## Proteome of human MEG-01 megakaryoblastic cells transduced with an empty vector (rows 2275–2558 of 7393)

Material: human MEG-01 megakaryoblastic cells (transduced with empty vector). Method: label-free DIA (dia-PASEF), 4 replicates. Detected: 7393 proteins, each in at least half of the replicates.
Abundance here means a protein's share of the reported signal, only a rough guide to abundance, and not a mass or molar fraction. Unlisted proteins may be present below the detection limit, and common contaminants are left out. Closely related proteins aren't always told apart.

rank	gene	protein id	name	amount (ppm)
2275	GALNT7	Q86SF2	N-acetylgalactosaminyltransferase 7	75
2276	CDKN2AIP	Q9NXV6	CDKN2A-interacting protein	75
2277	MRPL49	Q13405	Large ribosomal subunit protein mL49	75
2278	TMEM160	Q9NX00	Transmembrane protein 160	75
2279	THOC5	Q13769	THO complex subunit 5	75
2280	IST1	P53990	IST1 homolog	75
2281	GYS1	P13807	Glycogen [starch] synthase, muscle	75
2282	MRPL43	Q8N983	Large ribosomal subunit protein mL43	75
2283	SKIC3	Q6PGP7	Superkiller complex protein 3	75
2284	LRRFIP1	Q32MZ4	Leucine-rich repeat flightless-interacting protein 1	74
2285	P3H1	Q32P28	Prolyl 3-hydroxylase 1	74
2286	RBM33	Q96EV2	RNA-binding protein 33	74
2287	VIPAS39	Q9H9C1	Spermatogenesis-defective protein 39 homolog	74
2288	GPD1L	Q8N335	Glycerol-3-phosphate dehydrogenase 1-like protein	74
2289	HAX1	O00165	HCLS1-associated protein X-1	74
2290	NDUFAF4	Q9P032	NADH dehydrogenase [ubiquinone] 1 alpha subcomplex assembly factor 4	74
2291	RRAGA	Q7L523	Ras-related GTP-binding protein A	74
2292	TRIP10	Q15642	Cdc42-interacting protein 4	74
2293	IMP4	Q96G21	U3 small nucleolar ribonucleoprotein protein IMP4	74
2294	CD81	P60033	CD81 antigen	74
2295	NAPG	Q99747	Gamma-soluble NSF attachment protein	74
2296	ARHGEF6	Q15052	Rho guanine nucleotide exchange factor 6	74
2297	PSMG2	Q969U7	Proteasome assembly chaperone 2	74
2298	RPE	Q96AT9	Ribulose-phosphate 3-epimerase	74
2299	RAP2B	P61225	Ras-related protein Rap-2b	74
2300	CD82	P27701	CD82 antigen	74
2301	CKS1B	P61024	Cyclin-dependent kinases regulatory subunit 1	74
2302	MCFD2	Q8NI22	Multiple coagulation factor deficiency protein 2	74
2303	BABAM2	Q9NXR7	BRISC and BRCA1-A complex member 2	74
2304	TSG101	Q99816	Tumor susceptibility gene 101 protein	74
2305	UBE2Z	Q9H832	Ubiquitin-conjugating enzyme E2 Z	73
2306	PSMG4	Q5JS54	Proteasome assembly chaperone 4	73
2307	STEAP3	Q658P3	Metalloreductase STEAP3	73
2308	CHD7	Q9P2D1	Chromodomain-helicase-DNA-binding protein 7	73
2309	EIF2B1	Q14232	Translation initiation factor eIF2B subunit alpha	73
2310	ERCC2	P18074	General transcription and DNA repair factor IIH helicase subunit XPD	73
2311	GNPNAT1	Q96EK6	Glucosamine 6-phosphate N-acetyltransferase	73
2312	SPTLC1	O15269	Serine palmitoyltransferase 1	73
2313	HMOX2	P30519	Heme oxygenase 2	73
2314	COPE	O14579	Coatomer subunit epsilon	73
2315	ALDOC	P09972	Fructose-bisphosphate aldolase C	73
2316	STK10	O94804	Serine/threonine-protein kinase 10	73
2317	TANC1	Q9C0D5	Protein TANC1	73
2318	DAXX	Q9UER7	Death domain-associated protein 6	73
2319	MRPL10	Q7Z7H8	Large ribosomal subunit protein uL10m	73
2320	FAM120A	Q9NZB2	Constitutive coactivator of PPAR-gamma-like protein 1	73
2321	RNASEH2A	O75792	Ribonuclease H2 subunit A	73
2322	SELENOI	Q9C0D9	Ethanolaminephosphotransferase 1	73
2323	BAZ1B	Q9UIG0	Tyrosine-protein kinase BAZ1B	73
2324	HLA-H/HLA-A	P01893	Putative HLA class I histocompatibility antigen, alpha chain H	73
2325	AAAS	Q9NRG9	Aladin	73
2326	NDUFB3	O43676	NADH dehydrogenase [ubiquinone] 1 beta subcomplex subunit 3	73
2327	CWC22	Q9HCG8	Pre-mRNA-splicing factor CWC22 homolog	73
2328	UTP3	Q9NQZ2	Something about silencing protein 10	72
2329	DDAH2	O95865	Putative hydrolase DDAH2	72
2330	MRPS12	O15235	Small ribosomal subunit protein uS12m	72
2331	MRPL34	Q9BQ48	Large ribosomal subunit protein bL34m	72
2332	TMPO	P42166	Lamina-associated polypeptide 2, isoform alpha	72
2333	MFAP1	P55081	Microfibrillar-associated protein 1	72
2334	MARS2	Q96GW9	Methionine--tRNA ligase, mitochondrial	72
2335	ELOVL5	Q9NYP7	Very long chain fatty acid elongase 5	72
2336	LPCAT3	Q6P1A2	Lysophospholipid acyltransferase 5	72
2337	BRK1	Q8WUW1	Protein BRICK1	72
2338	PLAA	Q9Y263	Phospholipase A-2-activating protein	72
2339	BUD31	P41223	Protein BUD31 homolog	72
2340	LIG3	P49916	DNA ligase 3	72
2341	EXOC3	O60645	Exocyst complex component 3	72
2342	TMEM263	Q8WUH6	Transmembrane protein 263	72
2343	SUPT4H1	P63272	Transcription elongation factor SPT4	72
2344	RB1	P06400	Retinoblastoma-associated protein	72
2345	STRN3	Q13033	Striatin-3	72
2346	RBM15	Q96T37	RNA-binding protein 15	72
2347	RNGTT	O60942	mRNA-capping enzyme	72
2348	CDK5RAP3	Q96JB5	CDK5 regulatory subunit-associated protein 3	72
2349	VPS37B	Q9H9H4	Vacuolar protein sorting-associated protein 37B	72
2350	PLD3	Q8IV08	5'-3' exonuclease PLD3	72
2351	KPNA4	O00629	Importin subunit alpha-3	72
2352	HEBP1	Q9NRV9	Heme-binding protein 1	72
2353	GNAS	P63092	Guanine nucleotide-binding protein G(s) subunit alpha isoforms short	72
2354	YKT6	O15498	Synaptobrevin homolog YKT6	72
2355	CUL3	Q13618	Cullin-3	72
2356	KIF2A	O00139	Kinesin-like protein KIF2A	71
2357	NOP9	Q86U38	Nucleolar protein 9	71
2358	WDHD1	O75717	WD repeat and HMG-box DNA-binding protein 1	71
2359	CASTOR1	Q8WTX7	Cytosolic arginine sensor for mTORC1 subunit 1	71
2360	TP53BP1	Q12888	TP53-binding protein 1	71
2361	MAPRE2	Q15555	Microtubule-associated protein RP/EB family member 2	71
2362	PTGES2	Q9H7Z7	Prostaglandin E synthase 2	71
2363	BABAM1	Q9NWV8	BRISC and BRCA1-A complex member 1	71
2364	UTP6	Q9NYH9	U3 small nucleolar RNA-associated protein 6 homolog	71
2365	UBE2O	Q9C0C9	(E3-independent) E2 ubiquitin-conjugating enzyme	71
2366	ACACB/ACACA	O00763	Acetyl-CoA carboxylase 2	71
2367	BDH1	Q02338	D-beta-hydroxybutyrate dehydrogenase, mitochondrial	71
2368	LARS2	Q15031	Leucine--tRNA ligase, mitochondrial	71
2369	PLRG1	O43660	Pleiotropic regulator 1	71
2370	GTF2B	Q00403	Transcription initiation factor IIB	71
2371	RPAP3	Q9H6T3	RNA polymerase II-associated protein 3	71
2372	APBB1IP	Q7Z5R6	Amyloid beta A4 precursor protein-binding family B member 1-interacting protein	71
2373	KTN1	Q86UP2	Kinectin	71
2374	ASS1	P00966	Argininosuccinate synthase	71
2375	ZC3H11A	O75152	Zinc finger CCCH domain-containing protein 11A	71
2376	EIF2D	P41214	Eukaryotic translation initiation factor 2D	71
2377	COPG2	Q9UBF2	Coatomer subunit gamma-2	71
2378	POLR2I	P36954	DNA-directed RNA polymerase II subunit RPB9	71
2379	LRBA	P50851	Lipopolysaccharide-responsive and beige-like anchor protein	71
2380	RAP1GDS1	P52306	Rap1 GTPase-GDP dissociation stimulator 1	71
2381	BCL2L1	Q07817	Bcl-2-like protein 1	71
2382	CCDC137	Q6PK04	Coiled-coil domain-containing protein 137	70
2383	PELO	Q9BRX2	Protein pelota homolog	70
2384	RAD50	Q92878	DNA repair protein RAD50	70
2385	FOXK1	P85037	Forkhead box protein K1	70
2386	OSTF1	Q92882	Osteoclast-stimulating factor 1	70
2387	FRG1	Q14331	Protein FRG1	70
2388	CYP51A1	Q16850	Lanosterol 14-alpha demethylase	70
2389	NDUFA6	P56556	NADH dehydrogenase [ubiquinone] 1 alpha subcomplex subunit 6	70
2390	RANBP9	Q96S59	Ran-binding protein 9	70
2391	GNAQ	P50148	Guanine nucleotide-binding protein G(q) subunit alpha	70
2392	KGD4	P82909	Alpha-ketoglutarate dehydrogenase component 4	70
2393	CMSS1	Q9BQ75	Protein CMSS1	70
2394	TIA1	P31483	Cytotoxic granule associated RNA binding protein TIA1	70
2395	MAIP1	Q8WWC4	m-AAA protease-interacting protein 1, mitochondrial	70
2396	DUS3L	Q96G46	tRNA-dihydrouridine(47) synthase [NAD(P)(+)]-like	70
2397	EXT2	Q93063	Exostosin-2	70
2398	ZW10	O43264	Centromere/kinetochore protein zw10 homolog	70
2399	MT-ND5	P03915	NADH-ubiquinone oxidoreductase chain 5	70
2400	ASCC3	Q8N3C0	Activating signal cointegrator 1 complex subunit 3	70
2401	LLPH	Q9BRT6	Protein LLP homolog	70
2402	SMNDC1	O75940	Survival of motor neuron-related-splicing factor 30	69
2403	SMPD4	Q9NXE4	Sphingomyelin phosphodiesterase 4	69
2404	SLX9	Q9NSI2	Ribosome biogenesis protein SLX9 homolog	69
2405	ILVBL	A1L0T0	2-hydroxyacyl-CoA lyase 2	69
2406	TSPY2/TSPY3/TSPY4/…	A6NKD2	Testis-specific Y-encoded protein 2	69
2407	MTX1	Q13505	Metaxin-1	69
2408	EHD4	Q9H223	EH domain-containing protein 4	69
2409	FAM136A	Q96C01	Protein FAM136A	69
2410	UBR7	Q8N806	Putative E3 ubiquitin-protein ligase UBR7	69
2411	FAF2	Q96CS3	FAS-associated factor 2	69
2412	SLC25A21	Q9BQT8	Mitochondrial 2-oxodicarboxylate carrier	69
2413	TACO1	Q9BSH4	Translational activator of cytochrome c oxidase 1	69
2414	EXOSC8	Q96B26	Exosome complex component RRP43	69
2415	PCID2	Q5JVF3	PCI domain-containing protein 2	69
2416	ZNF326	Q5BKZ1	DBIRD complex subunit ZNF326	69
2417	TAMM41	Q96BW9	Phosphatidate cytidylyltransferase, mitochondrial	69
2418	EIPR1	Q53HC9	EARP and GARP complex-interacting protein 1	69
2419	XXYLT1	Q8NBI6	Xyloside xylosyltransferase 1	69
2420	DHFR	P00374	Dihydrofolate reductase	69
2421	DNAAF5	Q86Y56	Dynein axonemal assembly factor 5	69
2422	NDUFB6	O95139	NADH dehydrogenase [ubiquinone] 1 beta subcomplex subunit 6	69
2423	TMED4	Q7Z7H5	Transmembrane emp24 domain-containing protein 4	69
2424	LIMD2	Q9BT23	LIM domain-containing protein 2	69
2425	SNIP1	Q8TAD8	Smad nuclear-interacting protein 1	69
2426	GRK2	P25098	Beta-adrenergic receptor kinase 1	69
2427	LSS	P48449	Lanosterol synthase	68
2428	PRC1	O43663	Protein regulator of cytokinesis 1	68
2429	CENPC	Q03188	Centromere protein C	68
2430	RHEB	Q15382	GTP-binding protein Rheb	68
2431	SCLY	Q96I15	Selenocysteine lyase	68
2432	CLPB	Q9H078	Mitochondrial disaggregase	68
2433	PARVB	Q9HBI1	Beta-parvin	68
2434	SQSTM1	Q13501	Sequestosome-1	68
2435	LNPEP	Q9UIQ6	Leucyl-cystinyl aminopeptidase	68
2436	BACC1	Q8IXM2	BPTF-associated chromatin complex component 1	68
2437	UBXN7	O94888	UBX domain-containing protein 7	68
2438	RBPMS2	Q6ZRY4	RNA-binding protein with multiple splicing 2	68
2439	UBE3C	Q15386	Ubiquitin-protein ligase E3C	68
2440	EDC3	Q96F86	Enhancer of mRNA-decapping protein 3	68
2441	THOC7	Q6I9Y2	THO complex subunit 7	68
2442	EIF1B/EIF1	O60739	Eukaryotic translation initiation factor 1b	68
2443	MBOAT2	Q6ZWT7	Membrane-bound glycerophospholipid O-acyltransferase 2	68
2444	B2M	P61769	Beta-2-microglobulin	68
2445	NELFA	Q9H3P2	Negative elongation factor A	68
2446	TMX2	Q9Y320	Thioredoxin-related transmembrane protein 2	68
2447	PMVK	Q15126	Phosphomevalonate kinase	67
2448	PPWD1	Q96BP3	Peptidylprolyl isomerase domain and WD repeat-containing protein 1	67
2449	GK	P32189	Glycerol kinase	67
2450	SELENOH	Q8IZQ5	Selenoprotein H	67
2451	MRPS21	P82921	Small ribosomal subunit protein bS21m	67
2452	ALG8	Q9BVK2	Dolichyl pyrophosphate Glc1Man9GlcNAc2 alpha-1,3-glucosyltransferase	67
2453	ASCC2	Q9H1I8	Activating signal cointegrator 1 complex subunit 2	67
2454	METTL13	Q8N6R0	eEF1A lysine and N-terminal methyltransferase	67
2455	RIOK1	Q9BRS2	Serine/threonine-protein kinase RIO1	67
2456	TP53RK	Q96S44	EKC/KEOPS complex subunit TP53RK	67
2457	LATS1	O95835	Serine/threonine-protein kinase LATS1	67
2458	DCAF13	Q9NV06	DDB1- and CUL4-associated factor 13	67
2459	RBM12B	Q8IXT5	RNA-binding protein 12B	67
2460	TFB1M	Q8WVM0	Dimethyladenosine transferase 1, mitochondrial	67
2461	CTNNA2/CTNNA1	P26232	Catenin alpha-2	67
2462	CDC27	P30260	Cell division cycle protein 27 homolog	67
2463	GSTT2B	P0CG30	Glutathione S-transferase theta-2B	67
2464	SLC44A1	Q8WWI5	Choline transporter-like protein 1	67
2465	SRA1	Q9HD15	Steroid receptor RNA activator 1	67
2466	SKIC2	Q15477	Superkiller complex protein 2	67
2467	VAMP2/VAMP3	P63027	Vesicle-associated membrane protein 2	67
2468	CTSS	P25774	Cathepsin S	67
2469	TIMM9	Q9Y5J7	Mitochondrial import inner membrane translocase subunit Tim9	67
2470	CAST	P20810	Calpastatin	66
2471	ACSF2	Q96CM8	Medium-chain acyl-CoA ligase ACSF2, mitochondrial	66
2472	RPP30	P78346	Ribonuclease P protein subunit p30	66
2473	INTS9	Q9NV88	Integrator complex subunit 9	66
2474	POLR1E	Q9GZS1	DNA-directed RNA polymerase I subunit RPA49	66
2475	DUS1L	Q6P1R4	tRNA-dihydrouridine(16/17) synthase [NAD(P)(+)]-like	66
2476	SCRN1	Q12765	Secernin-1	66
2477	CORO7	P57737	Coronin-7	66
2478	IBA57	Q5T440	Iron-sulfur cluster assembly factor IBA57, mitochondrial	66
2479	DNAJC19	Q96DA6	Mitochondrial import inner membrane translocase subunit TIM14	66
2480	CDCA8	Q53HL2	Borealin	66
2481	ACYP1	P07311	Acylphosphatase-1	66
2482	PDLIM5	Q96HC4	PDZ and LIM domain protein 5	66
2483	URI1	O94763	Unconventional prefoldin RPB5 interactor 1	66
2484	CPT2	P23786	Carnitine O-palmitoyltransferase 2, mitochondrial	66
2485	CSNK1A1	P48729	Casein kinase I isoform alpha	66
2486	DPH5	Q9H2P9	Diphthine methyl ester synthase	66
2487	MRPS5	P82675	Small ribosomal subunit protein uS5m	66
2488	PIN4	Q9Y237	Peptidyl-prolyl cis-trans isomerase NIMA-interacting 4	66
2489	GEMIN4	P57678	Gem-associated protein 4	66
2490	DPM3	Q9P2X0	Dolichol-phosphate mannosyltransferase subunit 3	66
2491	GPHN	Q9NQX3	Gephyrin	66
2492	GTF2E1	P29083	General transcription factor IIE subunit 1	66
2493	ACY1	Q03154	Aminoacylase-1	66
2494	CTSH	P09668	Pro-cathepsin H	66
2495	UBA5	Q9GZZ9	Ubiquitin-like modifier-activating enzyme 5	66
2496	PCM1	Q15154	Pericentriolar material 1 protein	66
2497	MRPL45	Q9BRJ2	Large ribosomal subunit protein mL45	66
2498	POLR2C	P19387	DNA-directed RNA polymerase II subunit RPB3	66
2499	PIGS	Q96S52	GPI-anchor transamidase component PIGS	65
2500	RRBP1	Q9P2E9	Ribosome-binding protein 1	65
2501	GABARAPL2	P60520	Gamma-aminobutyric acid receptor-associated protein-like 2	65
2502	PGP	A6NDG6	Glycerol-3-phosphate phosphatase	65
2503	RFT1	Q96AA3	Man(5)GlcNAc(2)-PP-dolichol translocation protein RFT1	65
2504	NFYB	P25208	Nuclear transcription factor Y subunit beta	65
2505	CFAP20	Q9Y6A4	Cilia- and flagella-associated protein 20	65
2506	CASP8	Q14790	Caspase-8	65
2507	RALB	P11234	Ras-related protein Ral-B	65
2508	AP3M1	Q9Y2T2	AP-3 complex subunit mu-1	65
2509	ATP13A1	Q9HD20	Endoplasmic reticulum transmembrane helix translocase	65
2510	VPS51	Q9UID3	Vacuolar protein sorting-associated protein 51 homolog	65
2511	CCDC6	Q16204	Coiled-coil domain-containing protein 6	65
2512	NCKAP1L	P55160	Nck-associated protein 1-like	65
2513	HIKESHI	Q53FT3	Protein Hikeshi	65
2514	ARPC1A	Q92747	Actin-related protein 2/3 complex subunit 1A	65
2515	APOO	Q9BUR5	MICOS complex subunit MIC26	65
2516	CENPV	Q7Z7K6	Centromere protein V	65
2517	MRPL47	Q9HD33	Large ribosomal subunit protein uL29m	64
2518	MAPK14	Q16539	Mitogen-activated protein kinase 14	64
2519	OGA	O60502	Protein O-GlcNAcase	64
2520	ZEB2	O60315	Zinc finger E-box-binding homeobox 2	64
2521	APIP	Q96GX9	Methylthioribulose-1-phosphate dehydratase	64
2522	CENPVL3	A0A0U1RRI6	Centromere protein V-like protein 3	64
2523	CTR9	Q6PD62	RNA polymerase-associated protein CTR9 homolog	64
2524	UBA3	Q8TBC4	NEDD8-activating enzyme E1 catalytic subunit	64
2525	PPP6R3	Q5H9R7	Serine/threonine-protein phosphatase 6 regulatory subunit 3	64
2526	MCRIP1	C9JLW8	Mapk-regulated corepressor-interacting protein 1	64
2527	ENPP4	Q9Y6X5	Bis(5'-adenosyl)-triphosphatase ENPP4	64
2528	COX20	Q5RI15	Cytochrome c oxidase assembly protein COX20, mitochondrial	64
2529	DRG2	P55039	Developmentally-regulated GTP-binding protein 2	64
2530	CDC73	Q6P1J9	Parafibromin	64
2531	GID8	Q9NWU2	Glucose-induced degradation protein 8 homolog	64
2532	GNL2	Q13823	Nucleolar GTP-binding protein 2	64
2533	NRF1	Q16656	Nuclear respiratory factor 1	64
2534	PDRG1	Q9NUG6	p53 and DNA damage-regulated protein 1	64
2535	LIMA1	Q9UHB6	LIM domain and actin-binding protein 1	64
2536	ELF1	P32519	ETS-related transcription factor Elf-1	64
2537	SCAF4	O95104	SR-related and CTD-associated factor 4	64
2538	CDK2AP1	O14519	Cyclin-dependent kinase 2-associated protein 1	64
2539	COA7	Q96BR5	Cytochrome c oxidase assembly factor 7	64
2540	WBP2	Q969T9	WW domain-binding protein 2	63
2541	BPTF	Q12830	Nucleosome-remodeling factor subunit BPTF	63
2542	HTATSF1	O43719	17S U2 SnRNP complex component HTATSF1	63
2543	PTP4A1	Q93096	Protein tyrosine phosphatase type IVA 1	63
2544	MCAT	Q8IVS2	Malonyl-CoA-acyl carrier protein transacylase, mitochondrial	63
2545	DHX16	O60231	Pre-mRNA-splicing factor ATP-dependent RNA helicase DHX16	63
2546	GPSM3	Q9Y4H4	G-protein-signaling modulator 3	63
2547	ACAD9	Q9H845	Complex I assembly factor ACAD9, mitochondrial	63
2548	YTHDC1	Q96MU7	YTH domain-containing protein 1	63
2549	ATP6V1H	Q9UI12	V-type proton ATPase subunit H	63
2550	LSM14A	Q8ND56	Protein LSM14 homolog A	63
2551	STK24	Q9Y6E0	Serine/threonine-protein kinase 24	63
2552	ERG28	Q9UKR5	Ergosterol biosynthetic protein 28 homolog	63
2553	MRPL51	Q4U2R6	Large ribosomal subunit protein mL51	63
2554	PHAX	Q9H814	Phosphorylated adapter RNA export protein	63
2555	GIT1	Q9Y2X7	ARF GTPase-activating protein GIT1	63
2556	C8orf33	Q9H7E9	UPF0488 protein C8orf33	63
2557	VPS33A	Q96AX1	Vacuolar protein sorting-associated protein 33A	63
2558	PGGT1B	P53609	Geranylgeranyl transferase type-1 subunit beta	63